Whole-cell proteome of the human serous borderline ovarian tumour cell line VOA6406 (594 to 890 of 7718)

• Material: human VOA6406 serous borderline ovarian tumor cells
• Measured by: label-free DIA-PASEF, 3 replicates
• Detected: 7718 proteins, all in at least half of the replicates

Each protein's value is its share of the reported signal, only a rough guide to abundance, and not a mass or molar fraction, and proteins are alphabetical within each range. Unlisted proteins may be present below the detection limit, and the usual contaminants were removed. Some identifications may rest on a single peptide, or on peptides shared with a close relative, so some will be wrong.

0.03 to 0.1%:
• Alpha-centractin (ACTR1A)
• 4-trimethylaminobutyraldehyde dehydrogenase (ALDH9A1)
• AP-2 complex subunit mu (AP2M1)
• Actin-related protein 2/3 complex subunit 2 (ARPC2)
• Actin-related protein 2/3 complex subunit 4 (ARPC4)
• Sarcoplasmic/endoplasmic reticulum calcium ATPase 2 (ATP2A2)
• ATP synthase F(0) complex subunit j, mitochondrial (ATP5MJ)
• ATP synthase peripheral stalk subunit b, mitochondrial (ATP5PB)
• Macrophage-capping protein (CAPG)
• Methylosome subunit pICln (CLNS1A)
• CCR4-NOT transcription complex subunit 3 (CNOT3)
• Cytochrome c oxidase subunit 7B, mitochondrial (COX7B)
• Cleavage and polyadenylation specificity factor subunit 6 (CPSF6)
• Cathepsin Z (CTSZ)
• DNA damage-binding protein 1 (DDB1)
• ATP-dependent RNA helicase DDX3X (DDX3X)
• 2,4-dienoyl-CoA reductase [(3E)-enoyl-CoA-producing], mitochondrial (DECR1)
• EH domain-containing protein 4 (EHD4)
• Eukaryotic translation initiation factor 2 subunit 2 (EIF2S2)
• Eukaryotic translation initiation factor 3 subunit A (EIF3A)
• Eukaryotic translation initiation factor 3 subunit L (EIF3L)
• ELAV-like protein 1 (ELAVL1)
• Flap endonuclease 1 (FEN1)
• Peptidyl-prolyl cis-trans isomerase FKBP10 (FKBP10)
• Protein FMC1 homolog (FMC1)
• Golgi membrane protein 1 (GOLM1)
• Probable glutathione peroxidase 8 (GPX8)
• Gelsolin (GSN)
• Hexokinase-1 (HK1)
• Heterogeneous nuclear ribonucleoprotein D-like (HNRNPDL)
• Heterogeneous nuclear ribonucleoprotein H2 (HNRNPH2)
• MICOS complex subunit MIC60 (IMMT)
• Integrin beta-4 (ITGB4)
• Kinesin-1 heavy chain (KIF5B)
• Kinectin (KTN1)
• Cytosol aminopeptidase (LAP3)
• Methionine adenosyltransferase 2 subunit beta (MAT2B)
• DNA replication licensing factor MCM2 (MCM2)
• DNA replication licensing factor MCM6 (MCM6)
• Malectin (MLEC)
• N-acetylneuraminate-9-phosphate synthase (NANS)
• Nuclear cap-binding protein subunit 1 (NCBP1)
• Ubiquitin-like protein NEDD8 (NEDD8)
• Vesicle-fusing ATPase (NSF)
• Non-structural maintenance of chromosomes element 1 homolog (NSMCE1)
• ADP-sugar pyrophosphatase (NUDT5)
• Obg-like ATPase 1 (OLA1)
• Proliferating cell nuclear antigen (PCNA)
• D-3-phosphoglycerate dehydrogenase (PHGDH)
• Perilipin-3 (PLIN3)
• DNA polymerase delta catalytic subunit (POLD1)
• Peroxiredoxin-2 (PRDX2)
• DNA-dependent protein kinase catalytic subunit (PRKDC)
• Protein arginine N-methyltransferase 5 (PRMT5)
• Ribose-phosphate pyrophosphokinase 2 (PRPS2)
• Phosphoserine aminotransferase (PSAT1)
• Paraspeckle component 1 (PSPC1)
• Polypyrimidine tract-binding protein 1 (PTBP1)
• Serine/threonine-protein phosphatase 2A activator (PTPA)
• KH domain-containing RNA-binding protein QKI (QKI)
• Ras-related protein Rab-14 (RAB14)
• Ras-related protein Rab-2A (RAB2A)
• Ras-related protein Rab-7a (RAB7A)
• RNA-binding protein 12 (RBM12)
• RNA-binding protein 14 (RBM14)
• Retinol-binding protein 1 (RBP1)
• Reticulocalbin-1 (RCN1)
• Guanine nucleotide exchange factor subunit RIC1 (RIC1)
• Small ribosomal subunit protein uS17 (RPS11)
• Small ribosomal subunit protein uS9 (RPS16)
• Succinate dehydrogenase [ubiquinone] flavoprotein subunit, mitochondrial (SDHA)
• Septin-7 (SEPTIN7)
• Splicing factor 3A subunit 1 (SF3A1)
• Splicing factor 3B subunit 2 (SF3B2)
• U5 small nuclear ribonucleoprotein 200 kDa helicase (SNRNP200)
• Protein SON (SON)
• FACT complex subunit SSRP1 (SSRP1)
• Serine-threonine kinase receptor-associated protein (STRAP)
• Very-long-chain enoyl-CoA reductase (TECR)
• Torsin-1A-interacting protein 1 (TOR1AIP1)
• Translocator protein (TSPO)
• Valine--tRNA ligase (VARS1)
• Vacuolar protein sorting-associated protein 4B (VPS4B)
• Zinc finger protein 185 (ZNF185)

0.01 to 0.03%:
• Actin-like protein 6A (ACTL6A)
• Alcohol dehydrogenase class-3 (ADH5)
• Apoptosis-inducing factor 1, mitochondrial (AIFM1)
• A-kinase anchor protein 12 (AKAP12)
• Delta-1-pyrroline-5-carboxylate synthase (ALDH18A1)
• Annexin A4 (ANXA4)
• Annexin A6 (ANXA6)
• AP-2 complex subunit sigma (AP2S1)
• ADP-ribosylation factor 4 (ARF4)
• Arginine and glutamate-rich protein 1 (ARGLU1)
• Actin-related protein 2/3 complex subunit 5-like protein (ARPC5L)
• Aspartyl/asparaginyl beta-hydroxylase (ASPH)
• Argininosuccinate synthase (ASS1)
• Bifunctional purine biosynthesis protein ATIC (ATIC)
• ATP synthase peripheral stalk subunit OSCP, mitochondrial (ATP5PO)
• V-type proton ATPase subunit d 1 (ATP6V0D1)
• Ataxin-2-like protein (ATXN2L)
• Isoform of Q9H165, B-cell lymphoma/leukemia 11A (BCL11A)
• Bcl-2-like protein 2 (BCL2L2)
• Bleomycin hydrolase (BLMH)
• Ribosome biogenesis protein BRX1 homolog (BRIX1)
• BRO1 domain-containing protein BROX (BROX)
• Calretinin (CALB2)
• Catalase (CAT)
• CD151 antigen (CD151)
• CD2-associated protein (CD2AP)
• Leukocyte surface antigen CD47 (CD47)
• Hsp90 co-chaperone Cdc37 (CDC37)
• MICOS complex subunit MIC19 (CHCHD3)
• Charged multivesicular body protein 2a (CHMP2A)
• Clathrin interactor 1 (CLINT1)
• UMP-CMP kinase (CMPK1)
• Casein kinase II subunit alpha (CSNK2A1)
• Casein kinase II subunit beta (CSNK2B)
• C-terminal-binding protein 2 (CTBP2)
• Catenin beta-1 (CTNNB1)
• NADH-cytochrome b5 reductase 3 (CYB5R3)
• Dynactin subunit 2 (DCTN2)
• ATP-dependent RNA helicase DDX1 (DDX1)
• ATP-dependent RNA helicase DDX18 (DDX18)
• Probable ATP-dependent RNA helicase DDX27 (DDX27)
• ATP-dependent RNA helicase DDX39A (DDX39A)
• ATP-dependent RNA helicase DDX42 (DDX42)
• ATP-dependent RNA helicase DHX15 (DHX15)
• Disks large homolog 1 (DLG1)
• DnaJ homolog subfamily B member 1 (DNAJB1)
• DnaJ homolog subfamily B member 11 (DNAJB11)
• Dynamin-1-like protein (DNM1L)
• Dynamin-2 (DNM2)
• Cytoplasmic dynein 1 light intermediate chain 2 (DYNC1LI2)
• Ethylmalonyl-CoA decarboxylase (ECHDC1)
• Enoyl-CoA hydratase, mitochondrial (ECHS1)
• Elongation factor 1-alpha 2 (EEF1A2)
• EF-hand calcium-binding domain-containing protein 5 (EFCAB5)
• 116 kDa U5 small nuclear ribonucleoprotein component (EFTUD2)
• Eukaryotic translation initiation factor 1A, Y-chromosomal (EIF1AY/EIF1AX)
• Eukaryotic translation initiation factor 3 subunit B (EIF3B)
• Eukaryotic translation initiation factor 3 subunit D (EIF3D)
• Eukaryotic translation initiation factor 3 subunit G (EIF3G)
• Eukaryotic translation initiation factor 4B (EIF4B)
• Elongin-C (ELOC)
• ER membrane protein complex subunit 1 (EMC1)
• Bifunctional glutamate/proline--tRNA ligase (EPRS1)
• Endoplasmic reticulum-Golgi intermediate compartment protein 1 (ERGIC1)
• Erlin-1 (ERLIN1)
• Endoplasmic reticulum resident protein 44 (ERP44)
• Constitutive coactivator of PPAR-gamma-like protein 1 (FAM120A)
• Protein FAM3C (FAM3C)
• rRNA 2'-O-methyltransferase fibrillarin (FBL)
• Protein flightless-1 homolog (FLII)
• RNA-binding protein FXR1 (FXR1)
• Glutamine amidotransferase-like class 1 domain-containing protein 3, mitochondrial (GATD3)
• Stalled ribosome sensor GCN1 (GCN1)
• Elongation factor G, mitochondrial (GFM1)
• Glutaredoxin-3 (GLRX3)
• GMP reductase 2 (GMPR2)
• Guanine nucleotide-binding protein G(i) subunit alpha-2 (GNAI2)
• Glutathione peroxidase 1 (GPX1)
• Eukaryotic peptide chain release factor GTP-binding subunit ERF3A (GSPT1)
• General transcription factor IIF subunit 2 (GTF2F2)
• Histidine--tRNA ligase, cytoplasmic (HARS1)
• Beta-hexosaminidase subunit beta (HEXB)
• Signal peptide peptidase (HM13)
• Non-histone chromosomal protein HMG-17 (HMGN2)
• Heterogeneous nuclear ribonucleoprotein F (HNRNPF)
• Hydroxysteroid dehydrogenase-like protein 2 (HSDL2)
• Insulin-like growth factor 2 mRNA-binding protein 3 (IGF2BP3)
• Interleukin-18 (IL18)
• L-amino-acid oxidase (IL4I1)
• Inositol monophosphatase 1 (IMPA1)
• Importin-5 (IPO5)
• Importin-7 (IPO7)
• Isovaleryl-CoA dehydrogenase, mitochondrial (IVD)
• Jupiter microtubule associated homolog 1 (JPT1)
• Importin subunit beta-1 (KPNB1)
• GTPase KRas (KRAS)
• Endoribonuclease LACTB2 (LACTB2)
• Laminin subunit gamma-1 (LAMC1)
• Laminin subunit gamma-2 (LAMC2)
• Lysosome-associated membrane glycoprotein 1 (LAMP1)
• La-related protein 1 (LARP1)
• Lon protease homolog, mitochondrial (LONP1)
• U6 snRNA-associated Sm-like protein LSm2 (LSM2)
• U6 snRNA-associated Sm-like protein LSm3 (LSM3)
• Microtubule-associated protein 1B (MAP1B)
• Membrane-bound acylglycerophosphatidylinositol O-acyltransferase MBOAT7 (MBOAT7)
• Malignant T-cell-amplified sequence 1 (MCTS1)
• Microsomal glutathione S-transferase 2 (MGST2)
• MOB kinase activator 1B (MOB1B)
• Myotrophin (MTPN)
• Myosin-10 (MYH10)
• Unconventional myosin-Ic (MYO1C)
• N-acetyl-D-glucosamine kinase (NAGK)
• NADH-ubiquinone oxidoreductase 75 kDa subunit, mitochondrial (NDUFS1)
• NADH dehydrogenase [ubiquinone] iron-sulfur protein 2, mitochondrial (NDUFS2)
• NADH dehydrogenase [ubiquinone] iron-sulfur protein 4, mitochondrial (NDUFS4)
• NADH dehydrogenase [ubiquinone] flavoprotein 2, mitochondrial (NDUFV2)
• Glycylpeptide N-tetradecanoyltransferase 1 (NMT1)
• Nucleolar protein 58 (NOP58)
• 2-oxoglutarate dehydrogenase complex component E1 (OGDH)
• Protein-arginine deiminase type-2 (PADI2)
• Parkinson disease protein 7 (PARK7)
• Pterin-4-alpha-carbinolamine dehydratase (PCBD1)
• PEST proteolytic signal-containing nuclear protein (PCNP)
• Programmed cell death protein 6 (PDCD6)
• Programmed cell death 6-interacting protein (PDCD6IP)
• Pyruvate dehydrogenase E1 component subunit alpha, somatic form, mitochondrial (PDHA1)
• Prefoldin subunit 6 (PFDN6)
• Phosphopentomutase (PGM2)
• Membrane-associated progesterone receptor component 1 (PGRMC1)
• Membrane-associated progesterone receptor component 2 (PGRMC2)
• 14 kDa phosphohistidine phosphatase (PHPT1)
• Serine/threonine-protein phosphatase 2A catalytic subunit beta isoform (PPP2CB)
• Pre-mRNA-processing factor 19 (PRPF19)
• U4/U6 small nuclear ribonucleoprotein Prp3 (PRPF3)
• Proteasome subunit alpha type-2 (PSMA2)
• Proteasome subunit alpha type-6 (PSMA6)
• Proteasome subunit beta type-4 (PSMB4)
• 26S proteasome regulatory subunit 8 (PSMC5)
• 26S proteasome non-ATPase regulatory subunit 12 (PSMD12)
• 26S proteasome non-ATPase regulatory subunit 4 (PSMD4)
• 26S proteasome non-ATPase regulatory subunit 9 (PSMD9)
• Glutamine--tRNA ligase (QARS1)
• Ras-related protein Rab-15 (RAB15)
• Ras-related protein Rab-5B (RAB5B)
• Ras-related C3 botulinum toxin substrate 2 (RAC2)
• Ras-related protein Ral-A (RALA)
• Ras GTPase-activating protein 1 (RASA1)
• RNA-binding protein 25 (RBM25)
• RNA-binding protein 3 (RBM3)
• Large ribosomal subunit protein eL13 (RPL13)
• Large ribosomal subunit protein eL20 (RPL18A)
• Large ribosomal subunit protein eL30 (RPL30)
• Dolichyl-diphosphooligosaccharide--protein glycosyltransferase subunit 2 (RPN2)
• Small ribosomal subunit protein eS27 (RPS27)
• Small ribosomal subunit protein uS14 (RPS29)
• Small ribosomal subunit protein eS1 (RPS3A)
• Small ribosomal subunit protein eS7 (RPS7)
• RRP12-like protein (RRP12)
• Ribosome biogenesis regulatory protein homolog (RRS1)
• Ribosomal L1 domain-containing protein 1 (RSL1D1)
• Protein transport protein Sec24C (SEC24C)
• Protein transport protein Sec61 subunit beta (SEC61B)
• Septin-11 (SEPTIN11)
• Septin-2 (SEPTIN2)
• Septin-8 (SEPTIN8)
• Splicing factor 3B subunit 3 (SF3B3)
• SH3 domain-binding glutamic acid-rich-like protein 3 (SH3BGRL3)
• Amino acid transporter heavy chain SLC3A2 (SLC3A2)
• SRA stem-loop-interacting RNA-binding protein, mitochondrial (SLIRP)
• Structural maintenance of chromosomes protein 1A (SMC1A)
• Small nuclear ribonucleoprotein Sm D2 (SNRPD2)
• Small nuclear ribonucleoprotein E (SNRPE)
• Sorting nexin-2 (SNX2)
• Sorcin (SRI)
• Signal recognition particle subunit SRP72 (SRP72)
• Serine/arginine-rich splicing factor 9 (SRSF9)
• Single-stranded DNA-binding protein, mitochondrial (SSBP1)
• Translocon-associated protein subunit delta (SSR4)
• Signal transducer and activator of transcription 1-alpha/beta (STAT1)
• Dolichyl-diphosphooligosaccharide--protein glycosyltransferase subunit STT3A (STT3A)
• FACT complex subunit SPT16 (SUPT16H)
• Synaptophysin-like protein 1 (SYPL1)
• Transaldolase (TALDO1)
• Treacle protein (TCOF1)
• Cytotoxic granule associated RNA binding protein TIA1 (TIA1)
• Mitochondrial import inner membrane translocase subunit Tim10 (TIMM10)
• Mitochondrial import inner membrane translocase subunit Tim13 (TIMM13)
• Transmembrane 9 superfamily member 2 (TM9SF2)
• Calcium load-activated calcium channel (TMCO1)
• Transmembrane protein 43 (TMEM43)
• Transportin-1 (TNPO1)
• Mitochondrial import receptor subunit TOM34 (TOMM34)
• DNA topoisomerase 2-beta (TOP2B)
• Tripeptidyl-peptidase 2 (TPP2)
• Nucleoprotein TPR (TPR)
• Heat shock protein 75 kDa, mitochondrial (TRAP1)
• Thyroid receptor-interacting protein 6 (TRIP6)
• Thioredoxin domain-containing protein 5 (TXNDC5)
• Ubiquitin-conjugating enzyme E2 L3 (UBE2L3)
• Ubiquitin-conjugating enzyme E2 variant 2 (UBE2V2)
• Ubiquilin-2 (UBQLN2)
• Regulator of nonsense transcripts 1 (UPF1)
• Cytochrome b-c1 complex subunit 8 (UQCRQ)
• Ubiquitin carboxyl-terminal hydrolase 39 (USP39)
• Vesicle-associated membrane protein-associated protein B/C (VAPB)
• Vasodilator-stimulated phosphoprotein (VASP)
• Synaptic vesicle membrane protein VAT-1 homolog (VAT1)
• Non-selective voltage-gated ion channel VDAC3 (VDAC3)
• Vacuolar ATPase assembly integral membrane protein VMA21 (VMA21)
• Vacuolar protein sorting-associated protein 26A (VPS26A)
• Vacuolar protein sorting-associated protein 35 (VPS35)
• WD repeat-containing protein 81 (WDR81)